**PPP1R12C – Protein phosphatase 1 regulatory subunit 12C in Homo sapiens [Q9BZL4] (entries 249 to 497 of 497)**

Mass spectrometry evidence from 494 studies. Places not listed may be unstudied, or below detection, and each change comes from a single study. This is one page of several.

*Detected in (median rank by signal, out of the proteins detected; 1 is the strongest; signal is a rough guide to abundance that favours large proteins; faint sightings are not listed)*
• HAP1 cells | rank 4300 of 8300 (2 studies, 4200 to 4300)
• oral squamous cell carcinoma | rank 3200 of 4600 (1 study)
• embryonic stem cells | rank 4500 of 9000 (3 studies, 4200 to 4500)
• bronchial epithelial cells (Homo sapiens with Severe acute respiratory syndrome-related coronavirus) | rank 3500 of 5400 (1 study)
• MEL202 R625G-DEG cells | rank 4200 of 7900 (1 study)
• cultured breast cell line | rank 4000 of 6900 (1 study)
• ovarian clear cell carcinoma cells | rank 3700 of 6100 (1 study)
• PSN1 cells | rank 4500 of 8900 (1 study)
• bronchial epithelial cells | rank 3500 of 5500 (1 study)
• ovarian tumor | rank 4100 of 7300 (1 study)
• blastocyst | rank 3700 of 5800 (1 study)
• U1 cells (Homo sapiens with Human immunodeficiency virus 1) | rank 3900 of 6400 (1 study)
• esophagus | rank 3700 of 5900 (2 studies, 3400 to 4100)
• HT-29 cells | rank 4400 of 8300 (4 studies, 2800 to 4700)
• VL-17A cells | rank 3800 of 6100 (1 study)
• iPSC-derived macrophages | rank 4100 of 7200 (2 studies, 3100 to 5100)
• A549-ACE2 cells (Homo sapiens with Severe acute respiratory syndrome-related coronavirus) | rank 3700 of 5700 (1 study)
• HEK293T cells | rank 4400 of 8100 (7 studies, 3600 to 7000)
• EA.hy926 cells | rank 4300 of 7900 (2 studies, 4100 to 4600)
• testis | rank 3700 of 5700 (1 study)
• OV81.2 cells | rank 4200 of 7200 (1 study)
• CD4+CCR6+ T cells | rank 3500 of 5000 (1 study)
• iPSC-derived microglia | rank 4000 of 6500 (1 study)
• SH-SY5Y cells | rank 4500 of 8400 (9 studies, middle half 4400 to 5100)
• mobilized peripheral blood CD34+ cells | rank 4500 of 8300 (1 study)
• PNT1A cells | rank 3600 of 5300 (1 study)
• Huh7 cells (Homo sapiens with MERS coronavirus) | rank 4100 of 6900 (1 study)
• Jurkat cells | rank 4400 of 7600 (6 studies, 1500 to 6200)
• leukemic stem/progenitor cells | rank 4400 of 7800 (1 study)
• Caco-2 cells | rank 3600 of 5200 (1 study)
• IMR-90 cells | rank 4300 of 7500 (1 study)
• induced hepatocytes | rank 3800 of 5900 (1 study)
• K029A cells | rank 4000 of 6300 (1 study)
• HCT116 cells | rank 4300 of 7400 (7 studies, 3700 to 5200)
• AML cells | rank 4000 of 6300 (2 studies, 3500 to 4400)
• 1321N1 cells | rank 5200 of 11000 (1 study)
• iPSC-derived neurons | rank 4500 of 8100 (3 studies, 4000 to 5800)
• transplanted colon organoids | rank 4100 of 6700 (1 study)
• intestinal epithelial cell monolayers | rank 3700 of 5500 (1 study)
• Ishikawa cells | rank 4200 of 6800 (1 study)
• HMC3 cells | rank 4600 of 8100 (2 studies, 4300 to 4800)
• HPAC cells | rank 4000 of 6100 (1 study)
• Merkel cell carcinoma xenograft tumor (Homo sapiens with Mus musculus) | rank 5300 of 11000 (1 study)
• pancreas | rank 4100 of 6300 (2 studies, 3900 to 4200)
• SK-MEL-147 cells | rank 4600 of 8000 (1 study)
• WM239A cells | rank 4400 of 7200 (1 study)
• colorectal cancer organoids | rank 4100 of 6400 (1 study)
• BT-474 cells | rank 4400 of 7300 (2 studies, 2600 to 6300)
• PANC-1 cells | rank 4700 of 8200 (2 studies, 4200 to 5200)
• enteroids | rank 4100 of 6300 (1 study)
• MCF-7 cells | rank 4400 of 7100 (10 studies, middle half 3500 to 5000)
• EBC-1 cells | rank 4400 of 7100 (1 study)
• SW1990 cells | rank 4400 of 7000 (1 study)
• KM12C cells | rank 4300 of 6800 (1 study)
• cortical organoids | rank 4100 of 6100 (1 study)
• colon goblet cells | rank 4300 of 6800 (1 study)
• MCF7 and T47D cells | rank 4500 of 7400 (1 study)
• MV4-11 cells | rank 4800 of 8400 (2 studies, 4100 to 5500)
• NCI-H1568 cells | rank 4500 of 7200 (1 study)
• Calu-3 cells (Homo sapiens with Severe acute respiratory syndrome coronavirus 2) | rank 4600 of 7400 (3 studies, 3800 to 5100)
• breast | rank 4300 of 6600 (2 studies, 3800 to 4800)
• A2780 cells | rank 4600 of 7600 (2 studies, 4200 to 5100)
• lymphoma cell lines | rank 5100 of 9100 (1 study)
• MFM223 and MDA-MB-231 cells | rank 4400 of 6900 (1 study)
• skin tumor | rank 4400 of 6500 (1 study)
• colorectal tumor | rank 5400 of 10000 (1 study)
• U2OS cells | rank 4700 of 7500 (4 studies, 3200 to 5600)
• HaCaT cells | rank 5100 of 9000 (2 studies, 4200 to 6100)
• colon cancer cells | rank 4300 of 6100 (1 study)
• medulloblastoma tumor | rank 5000 of 8300 (1 study)
• GP2d cells | rank 4500 of 6700 (1 study)
• patient-derived tumoroids | rank 4500 of 6600 (1 study)
• SW480 cells | rank 4800 of 7400 (4 studies, 3400 to 4900)
• HepG2 cells | rank 5000 of 8200 (5 studies, 4600 to 5900)
• HaCaT cells (Homo sapiens with Human alphaherpesvirus 1) | rank 4600 of 6600 (1 study)
• LS1034 cells | rank 5000 of 7900 (1 study)
• BT-549 cells | rank 4900 of 7500 (1 study)
• placenta barrier model | rank 4800 of 7000 (1 study)
• MCF10A cells | rank 5200 of 8400 (2 studies, 4300 to 6100)
• OPM-2 cells | rank 5100 of 8100 (1 study)
• OV231 cells | rank 4900 of 7200 (1 study)
• DLD-1 cells | rank 5500 of 8900 (3 studies, 3300 to 6400)
• SW620 cells | rank 5200 of 7900 (1 study)
• BLM cells | rank 5100 of 7700 (1 study)
• liver metastasis | rank 4900 of 7000 (1 study)
• LPS141 cells | rank 5300 of 8200 (1 study)
• LP-1 cells | rank 5300 of 8100 (1 study)
• SK-MEL-2 cells | rank 5300 of 8000 (1 study)
• NCI-H1975 cells | rank 5300 of 7900 (1 study)
• HEK293 Flp-In cells | rank 5500 of 8400 (1 study)
• prostate cancer cells | rank 6000 of 9600 (1 study)
• D283 Med cells | rank 6400 of 9600 (1 study)

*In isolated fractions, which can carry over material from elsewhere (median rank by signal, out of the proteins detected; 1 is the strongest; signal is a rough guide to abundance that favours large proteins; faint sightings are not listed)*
• Jurkat cells, extracellular vesicles | rank 610 of 4600 (1 study)
• hippocampus, RIPA buffer extract | rank 950 of 4200 (1 study)
• hippocampus, lysis buffer extract | rank 1100 of 4300 (1 study)
• cerebral cortex, microvessels | rank 1300 of 6100 (1 study)
• iPSC-derived cardiac fibroblast matrix, decellularized extracellular matrix | rank 1500 of 5700 (1 study)
• fibroblasts, organelles (Homo sapiens with Murine respirovirus) | rank 1800 of 6700 (1 study)
• fibroblasts, nucleus | rank 1900 of 6600 (1 study)
• fibroblasts, organelles | rank 1900 of 6700 (1 study)
• fibroblasts, nucleus (Homo sapiens with Murine respirovirus) | rank 2000 of 6600 (1 study)

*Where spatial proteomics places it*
• cytosol | NCI-H2009 cells, SGBS adipocytes
• cytoplasm | MRC-5 cells, fibroblasts
• plasma membrane (UniProt gives cytoplasm and cytoskeleton) | fibroblasts, HEK293 cells
• cytosol, including cytoskeleton | HCC827 cells

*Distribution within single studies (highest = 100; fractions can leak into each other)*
• MDA-MB-157 cells 100, HCC1419 cells 60, BT-20 cells 53, MCF7 cells 52, down to T47D cells 41
• foreskin fibroblasts 100, embryoid bodies 61, induced pluripotent stem cells 48
• SNU-182 cells 100, HLF cells 59, HLE cells 52, PLC/PRF/5 cells 51, down to HuH-6 cells 22
• SNU-182 cells 100, HLF cells 59, HLE cells 52, PLC/PRF/5 cells 51, down to PH5CM-LTb1 cells 18
• NBL-S cells 100, SH-SY5Y cells 2, NLF cells 2
• MOLM-16 cells 100, NOMO-1 cells 32, K562 cells 32
• fractions of HEK293T cells: REEP5-positive ER membrane vesicles 100, whole 29, microsomes 23

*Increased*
• gefitinib (48 h) vs untreated, both with control siRNA, in human A431 epidermoid carcinoma cells: 1.3x (n=3)
• bleomycin (60 ug/mL, 72 h) vs DMSO control, in human A549 lung adenocarcinoma cells: 1.5x (n=5)
• osteogenic induction for 14 days vs growth medium (day 0), mock control cells, in human ASC/TERT1 adipose-derived mesenchymal stem cells carrying an empty vector: 1.6x (n=3)
• osteogenic induction for 14 days vs growth medium (day 0), control shRNA cells, in human ASC/TERT1 adipose-derived mesenchymal stem cells carrying a control shRNA vector: 1.7x (n=3)
• day 43 vs day 0 of differentiation, in human cerebral organoids derived from stem cells: 1.8x (n=4)
• day 70 vs day 0 of differentiation, in human cerebral organoids derived from stem cells: 1.7x (n=4)
• cortical organoids (IDMA medium) vs undifferentiated iPSCs, in 10-week cortical organoids differentiated from human induced pluripotent stem cells vs human induced pluripotent stem cells (UCLiOO017-A-1 line): 1.7x (n=3)
• Torin vs DMSO, in cultured human cells (FamB set): 1.3x (n=4)
• 14 days of differentiation (PBS) vs undifferentiated, in human neural stem cells differentiated in culture for 14 days vs human neural stem cells in culture: 1.7x (n=3)
• 5 µM FRB44 vs untreated, in patient-derived GNS166 glioma stem cells cultured as adherent neural stem cell cultures: 1.6x (n=4)
• 5 µM FRB56 vs untreated, in patient-derived GNS166 glioma stem cells cultured as adherent neural stem cell cultures: 1.8x (n=4)
• ATP5F1B knockout vs wild type, in human HEK293 cells: 1.7x (n=3)
• chronic heat stress 39 °C for 4 days vs 37 °C, Hsp90β knockout, in human HEK293T cells: 2.1x (n=3)
• ionizing radiation-induced senescence vs proliferating cells, in human hTERT RPE-1 retinal pigment epithelial cells: 2x (n=4)
• PHLDA1 silencing vs control shRNA, in human IMR-32 neuroblastoma cells stably transduced with shRNA lentivirus: 8.9x (n=5)
• replicative senescent vs proliferative, in NP-40-soluble fraction of human IMR90 lung fibroblasts: 1.6x (n=4)
• induced hepatocytes vs iPSCs, both control, in induced hepatocytes differentiated from human iPSCs in culture vs human induced pluripotent stem cells: 2.1x (n=5)
• Ngn2-induced neurons (18 days) vs hiPSCs, in human hiPSC-derived Ngn2-induced neurons vs human hiPSCs: 5.1x (n=2)
• day 60 vs day 5 of maturation, wild type, in human iPSC-derived cardiomyocytes: 6.9x (n=3)
• day 60 vs day 5 of maturation, cTnC D65A mutant, in human iPSC-derived cardiomyocytes: 4x (n=3)
• day 17 of differentiation vs day 0, in human induced pluripotent stem cells differentiated into keratinocytes in culture: 1.6x (n=5)
• day 13 of differentiation vs day 0 iPSCs, in human Ff-I01 iPSCs differentiated into hepatocyte-like cells in 2D culture: 1.4x (n=3)
• day 17 of differentiation vs day 0 iPSCs, in human Ff-I01 iPSCs differentiated into hepatocyte-like cells in 2D culture: 1.9x (n=2)
• long-term estrogen-deprived (LTED) cells in their own estrogen-free medium vs parental cells in normal medium, in human MCF7 breast cancer cells: 1.7x (n=3)
• palbociclib (7 days) vs DMSO, in serum-containing medium, in human MDA-MB-231 breast cancer cells: 1.5x (n=2)
• palbociclib (7 days) vs DMSO, serum-free medium for the last 24 h, in human MDA-MB-231 breast cancer cells: 1.5x (n=3)
• 5 uM brequinar (24 h) vs DMSO, in human PaTu-8988T pancreatic cancer cells: 1.4x (n=3)
• PC3 prostate cancer cells vs benign RWPE-1 cells, both in MEM, in human PC3 prostate cancer cells vs human RWPE-1 benign prostate epithelial cells: 2x (n=3)
• palbociclib 6 days vs 2 days, in human RPE1 cells arrested in G1 with palbociclib: 1.3x (n=3)
• differentiation for 10 days vs undifferentiated, wild type, in human SH-SY5Y neuroblastoma cells: 1.5x (n=3)
• MZ1-resistant vs parental, in human SUM159 breast cancer cells: quantified only in MZ1-resistant (n=4)
• 2% DMSO vs N2B27 medium without DMSO, in human naive pluripotent stem cells differentiated in 2D culture toward trophectoderm: 1.8x
• reconditioning with whole blood vs decellularized, in tissue-engineered human veins: 1.5x (n=15)
• aging vs control, in human WI-38 fibroblast cells: 2.6x

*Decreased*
• EBV infection (4 days) vs uninfected, in primary B cells isolated from human peripheral blood and cultured: 1.6x (n=3)
• EBV infection (7 days) vs uninfected, in primary B cells isolated from human peripheral blood and cultured: 1.7x (n=3)
• EBV infection (14 days) vs uninfected, in primary B cells isolated from human peripheral blood and cultured: 1.6x (n=3)
• EBV infection (28 days) vs uninfected, in primary B cells isolated from human peripheral blood and cultured: 1.7x (n=3)
• triple-negative breast tumor vs matched adjacent non-tumor tissue, in surgically resected breast tissue from patients with triple-negative breast cancer: 1.5x (n=9)
• cortical organoids (BrainPhys medium) vs undifferentiated iPSCs, in 10-week cortical organoids differentiated from human induced pluripotent stem cells vs human induced pluripotent stem cells (UCLiOO017-A-1 line): 1.8x (n=3)
• conversion into adipocyte-like cells vs non-converted fibroblasts, in normal human dermal fibroblasts cultured in vitro: 6.6x (n=6)
• rosiglitazone vs solvent control, in adipocytes differentiated in culture from stromal vascular fraction cells of human subcutaneous adipose tissue: 1.6x (n=7)
• MG132 vs DMSO in complete medium, in human HEK293T cells: 1.5x (n=4)
• MG132 vs DMSO in cysteine-free medium, in human HEK293T cells: 1.6x (n=4)
• HCMV infection (72 h) vs mock, in ZAP knockout cells, in human HFF-1 foreskin fibroblasts: 1.7x (n=4)
• Torin2 (24 h) vs DMSO, in human HMC3 microglial cells: 1.8x (n=3)
• iPSC 201B7 vs parental dermal fibroblasts, in human induced pluripotent stem cells 201B7 vs human dermal fibroblasts HDF1388 in culture: 2.9x (n=3)
• aneurysm tissue without thrombus vs control aorta, in infrarenal abdominal aorta tissue from human adults: 6.7x (n=5)
• H1N1 (MOI 5, 5 days) vs mock infection, in human iPSC-derived (KOLF2.1J) neurons differentiated for 21 days: 1.6x (n=3)
• HSV-1 (MOI 0.1, 5 days) vs mock infection, in human iPSC-derived (KOLF2.1J) neurons differentiated for 21 days: 1.8x (n=3)
• lung tumor vs normal tumor-adjacent tissue, in lung tissue of non-small cell lung cancer patients: 1.9x (n=25)
• E14 (1 µM, 18 h) vs DMSO, in human MM.1S multiple myeloma cells: 1.8x (n=4)
• 100 nM crenolanib vs DMSO control, in human MOLM-14 acute myeloid leukemia cells: 1.3x (n=3)
• 100 nM crenolanib vs DMSO control, in extracellular vesicles secreted by human MOLM-14 acute myeloid leukemia cells: 1.8x (n=3)
• 10 nM crenolanib plus 50 nM HPI-1 vs DMSO control, in extracellular vesicles secreted by human MOLM-14 acute myeloid leukemia cells: 1.5x (n=3)
• 2 days after wounding vs 1 day after wounding, in full-thickness skin biopsies from leg wounds of healthy older adults: 1.4x (n=14)
• 7 days after wounding vs 1 day after wounding, in full-thickness skin biopsies from leg wounds of healthy older adults: 1.7x (n=14)

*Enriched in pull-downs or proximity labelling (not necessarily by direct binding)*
• 3xFLAG-AMBRA1 pull-down vs 3xFLAG alone, both with pevonedistat, in anti-FLAG pull-downs from human CHLA-06 atypical teratoid rhabdoid tumor cells: 2x (n=5)
• anti-PP1 pull-down vs control IgG, mock-infected, 96 h, in co-immunoprecipitates from human foreskin fibroblasts (HFF): quantified only in PP1 mock 96 h (n=3)
• anti-CCT3 IP vs mock IgG IP, cytoplasmic fraction, in pull-downs from the cytoplasmic fraction of DSP-crosslinked human HEK293-F cells: quantified only in cytoplasm CCT3 (n=4)
• anti-CCT3 IP vs mock IgG IP, nuclear fraction, in pull-downs from the nuclear fraction of DSP-crosslinked human HEK293-F cells: quantified only in nucleus CCT3 (n=4)
• APEX2-HspB2 with equimolar HspB3 vs APEX2-NLS control, in streptavidin pull-downs of biotinylated proteins from human HEK293T cells: 2.4x (n=2)
• wild-type ZFP36L1-APEX2 pull-down vs GFP-APEX2 control, in streptavidin pull-downs of APEX2-labelled proteins from human HEK293T cells expressing APEX2 fusion constructs: 2x (n=3)
• anti-AAK1 IP from wild-type vs AAK1 knockout cells, in anti-AAK1 immunoprecipitates from human hTERT RPE1 cells: 8.6x (n=4)
• IFNAR2-TurboID vs Lyn11-GFP-TurboID, both with IFN-α2 for 20 min, in streptavidin pull-downs of biotinylated proteins from human MRC-5/hTERT lung fibroblasts expressing TurboID fusions: quantified only in IFNAR2 20 min (n=3)
• IFNAR2-TurboID vs Lyn11-GFP-TurboID, both with IFN-α2 for 60 min, in streptavidin pull-downs of biotinylated proteins from human MRC-5/hTERT lung fibroblasts expressing TurboID fusions: quantified only in IFNAR2 60 min (n=3)
• MFN2 pull-down vs IgG control pull-down, in wild-type cells, in anti-MFN2 immunoprecipitations from human MShef11 embryonic stem cells vs anti-IgG control immunoprecipitations from human MShef11 embryonic stem cells: 3.1x (n=3)
• Flag-VHL pull-down vs control pull-down, in anti-FLAG pull-downs from human RCC4 cells: quantified only in Flag-VHL (n=3)
• MX2-TurboID fusion vs TurboID released from MX2 (T2A control), both infected with HSV-1, in streptavidin pull-downs of biotinylated proteins from human U87-MG cells expressing doxycycline-induced MX2 constructs with TurboID: 2.6x (n=4)

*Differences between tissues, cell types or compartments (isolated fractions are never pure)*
• late vs early endosomes, infected without amphotericin B, in Homo sapiens A549 cells: 1.7x lower (n=3)
• anion exchange early peak vs protein extract, in guanidine-HCl extracts of thoracic aortic aneurysm tissue from patients: 13x higher (n=3)
• anion exchange late peak vs protein extract, in guanidine-HCl extracts of thoracic aortic aneurysm tissue from patients: 8.5x higher (n=4)
• cancer-associated fibroblasts vs cancer cell lines, in Homo sapiens: 3x higher (n=3)
• nucleus vs cytosol, resting cells, in Homo sapiens CD4+ T cells: 3x lower (n=3)
• membrane/organelle fraction vs cytosol, resting cells, in Homo sapiens CD4+ T cells: 2.2x lower (n=3)
• fibroblasts vs iPSCs, in Homo sapiens: 2x higher (n=3)
• foreskin fibroblasts vs H9 embryonic stem cells, in Homo sapiens: 1.5x higher (n=3)
• foreskin fibroblasts vs HS980 embryonic stem cells, in Homo sapiens: 1.7x higher (n=3)
• immortalized HCMEC/D3 cells vs primary HBMVEC, in Homo sapiens: 2.6x lower (n=3)
• hepatic stellate cells vs hepatocytes, in Homo sapiens: 6.5x higher (n=3)
• HLE cells vs PH5CH hepatocytes, in Homo sapiens: 1.9x higher (n=3)
• HT-29 cells vs iPSCs, in Homo sapiens: 1.5x higher (n=3)
• 30,000 g pellet vs 10,000 g pellet, in extracellular vesicles from conditioned medium of human Jurkat cells: 1.9x lower (n=3)
• 100,000 g pellet vs 10,000 g pellet, in extracellular vesicles from conditioned medium of human Jurkat cells: 5.6x lower (n=3)
• liver sinusoidal endothelial cells vs hepatocytes, in Homo sapiens: 2.8x higher (n=3)
• whole adipose tissue vs stromal vascular fraction, in Homo sapiens: 1.6x higher (n=7)

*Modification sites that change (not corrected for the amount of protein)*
• S360 phosphorylation (Q9BZL4): 10% serum (10 min) vs untreated, in human cardiac myocytes (HCM) in culture: 47x higher (n=4)
• S407 phosphorylation (Q9BZL4): CRP-XL (10 µg/ml, 5 min) vs resting, in washed blood platelets from healthy adult volunteers: 2.3x higher (n=5)
• S407 phosphorylation (Q9BZL4): 10% serum (10 min) vs untreated, in human BT-474 cells: 2.3x higher (n=4)
• S407 phosphorylation (Q9BZL4): 10% serum (10 min) vs untreated, in human cardiac myocytes (HCM) in culture: 3.1x higher (n=4)
• S407 phosphorylation (Q9BZL4): VEGFA (15 min) vs untreated, in human coronary artery endothelial cells in culture: 4.4x higher (n=4)
• S407 phosphorylation (Q9BZL4): 10% serum (10 min) vs untreated, in human DLD-1 cells: 4.1x higher (n=4)
• S407 phosphorylation (Q9BZL4): 10% serum (10 min) vs untreated, in human HaCaT cells: 5.8x higher (n=4)
• S407 phosphorylation (Q9BZL4): Salmonella infection (30 min) vs uninfected, in human HCT116 cells: 1.6x higher (n=3)
• S407 phosphorylation (Q9BZL4): 10% serum (10 min) vs untreated, in human HepG2 cells: 2.2x higher (n=4)
• S407 phosphorylation (Q9BZL4): monkeypox virus infection (12 h) vs mock, in human foreskin fibroblast HFF-1 cells: 2.6x higher (n=5)
• S407 phosphorylation (Q9BZL4): monkeypox virus infection (24 h) vs mock, in human foreskin fibroblast HFF-1 cells: 2.6x higher (n=5)
• S407 phosphorylation (Q9BZL4): 10% serum (10 min) vs untreated, in human MIA PaCa-2 cells: 2x higher (n=4)
• S407 phosphorylation (Q9BZL4): 10% serum (10 min) vs untreated, in human ML-1 cells: 3.4x higher (n=4)
• S407 phosphorylation (Q9BZL4): DYRK1B-SFB overexpression (doxycycline, 36 h) vs DYRK1B control line, in human RPE1 epithelial cells: 1.4x lower (n=2)
• S407 phosphorylation (Q9BZL4): 2 µM rosiglitazone vs solvent control, in differentiated human SGBS adipocytes at day 12: 2.1x higher (n=4)
• S407 phosphorylation (Q9BZL4): SCF (8 min) vs untreated, in human skin-derived mast cells cultured from skin: quantified only in SCF 8 min (n=3)
• S407 phosphorylation (Q9BZL4): SCF (30 min) vs untreated, in human skin-derived mast cells cultured from skin: quantified only in SCF 30 min (n=3)
• S407 phosphorylation (Q9BZL4): SCF (8 min) vs untreated, in human skin-derived mast cells cultured from foreskin tissue: quantified only in SCF 8 min (n=3)
• S407 phosphorylation (Q9BZL4): SCF (30 min) vs untreated, in human skin-derived mast cells cultured from foreskin tissue: quantified only in SCF 30 min (n=3)
• S407 phosphorylation (Q9BZL4): trametinib (1 µM, 2 h) vs DMSO, in human WM239a melanoma cells stably expressing BRAF V600E: 3.7x lower (n=4)
• S427 phosphorylation (Q9BZL4): CT45 siRNA vs control siRNA, carboplatin, in human 59M ovarian cancer cells: 1.7x lower (n=4)
• S427 phosphorylation (Q9BZL4): Prostetin (250 nM, 1 h) vs DMSO, both stimulated with bFGF, in human D425 medulloblastoma cells: 1.4x lower (n=3)
• S427 phosphorylation (Q9BZL4): MRTX1257 (24 h) vs DMSO, in human NCI-H358 lung cancer cells: 1.8x higher (n=4)
• S427 phosphorylation (Q9BZL4): DYRK1A(WT)-SFB overexpression vs parental, in human RPE-1 retinal pigment epithelial cells: 1.8x lower (n=4)
• S427 phosphorylation (Q9BZL4): 2 µM rosiglitazone vs solvent control, in differentiated human SGBS adipocytes at day 12: 1.7x lower (n=4)
• S427 phosphorylation (Q9BZL4): 8 days vs 0 min of differentiation, in human pluripotent stem cells differentiating into cerebral organoids: 1.3x higher (n=4)
• S427 phosphorylation (Q9BZL4): 10 µM L41 (72 h) vs untreated, in human U251 glioblastoma cells: 1.5x higher (n=4)
• S452 phosphorylation (Q9BZL4): MRTX1257 (24 h) vs DMSO, in human MIA PaCa-2 pancreatic cancer cells: 1.4x higher (n=4)
• S453 phosphorylation (Q9BZL4): MRTX1257 (24 h) vs DMSO, in human NCI-H358 lung cancer cells: 1.3x higher (n=4)
• S453 phosphorylation (Q9BZL4): MRTX1257 (72 h) vs DMSO, in human NCI-H358 lung cancer cells: 1.4x higher (n=4)
• S453 phosphorylation (Q9BZL4): DYRK1B-SFB overexpression (doxycycline, 36 h) vs DYRK1B control line, in human RPE1 epithelial cells: 1.4x higher (n=2)
• S454 phosphorylation (Q9BZL4): MRTX1257 (24 h) vs DMSO, in human NCI-H358 lung cancer cells: 1.5x higher (n=4)
• S509 phosphorylation (Q9BZL4): 10% serum (10 min) vs untreated, in human cardiac myocytes (HCM) in culture: 2.6x higher (n=4)
• S509 phosphorylation (Q9BZL4): USP7 inhibitor (4 h) vs untreated, in human retinal pigment epithelial cells: 1.5x higher (n=2)
• S509 phosphorylation (Q9BZL4): okadaic acid vs untreated, in human retinal pigment epithelial cells: 3.6x higher (n=3)
• S509 phosphorylation (Q9BZL4): 2 µM rosiglitazone vs solvent control, in differentiated human SGBS adipocytes at day 12: 1.6x lower (n=4)
• S509 phosphorylation (Q9BZL4): differentiated adipocytes (solvent) vs preadipocytes, in differentiated human SGBS adipocytes at day 12 vs human SGBS preadipocytes: 1.6x lower (n=4)
• S509 phosphorylation (Q9BZL4): SCF (8 min) vs untreated, in human skin-derived mast cells cultured from skin: 4.1x higher (n=3)
• S509 phosphorylation (Q9BZL4): SCF (30 min) vs untreated, in human skin-derived mast cells cultured from skin: 5.4x higher (n=3)
• S509 phosphorylation (Q9BZL4): SCF (8 min) vs untreated, in human skin-derived mast cells cultured from foreskin tissue: 4.2x higher (n=3)
• S509 phosphorylation (Q9BZL4): SCF (30 min) vs untreated, in human skin-derived mast cells cultured from foreskin tissue: 5.4x higher (n=3)
• S509 phosphorylation (Q9BZL4): 10 µM ALGERNON (72 h) vs untreated, in human U251 glioblastoma cells: 2.2x higher (n=4)
• S532 phosphorylation (Q9BZL4): 10% serum (10 min) vs untreated, in human DLD-1 cells: 4.1x higher (n=4)
• S532 phosphorylation (Q9BZL4): 10% serum (10 min) vs untreated, in human ML-1 cells: 2.9x higher (n=4)
• S559 phosphorylation (Q9BZL4): 30 min anti-IgM stimulation vs unstimulated, both with DMSO solvent, in human BL-2 Burkitt lymphoma cells: 1.3x higher (n=2)
• S559 phosphorylation (Q9BZL4): differentiated adipocytes (solvent) vs preadipocytes, in differentiated human SGBS adipocytes at day 12 vs human SGBS preadipocytes: 20x higher (n=4)
• T425 phosphorylation (Q9BZL4): MRTX1257 (24 h) vs DMSO, in human SW837 colorectal cancer cells: 1.4x higher (n=4)
• T560 phosphorylation (Q9BZL4): CT45 siRNA vs control siRNA, untreated, in human 59M ovarian cancer cells: 2.2x lower (n=4)
• T560 phosphorylation (Q9BZL4): CT45 siRNA vs control siRNA, carboplatin, in human 59M ovarian cancer cells: 3x lower (n=4)
• T560 phosphorylation (Q9BZL4): Salmonella infection (30 min) vs uninfected, in human HCT116 cells: 1.8x higher (n=3)
• T560 phosphorylation (Q9BZL4): differentiated adipocytes (solvent) vs preadipocytes, in differentiated human SGBS adipocytes at day 12 vs human SGBS preadipocytes: 2.7x higher (n=4)